**Danio rerio Endonuclease 8-like 1 (neil1) [Q6TGW9]**

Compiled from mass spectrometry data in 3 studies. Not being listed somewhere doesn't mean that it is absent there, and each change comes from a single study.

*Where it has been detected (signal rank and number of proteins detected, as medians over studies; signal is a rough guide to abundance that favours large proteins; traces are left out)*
• liver [no. 1800 of 5200 (1 study)]
• larva [no. 2300 of 6000 (1 study)]
• sperm [no. 2400 of 4700 (1 study)]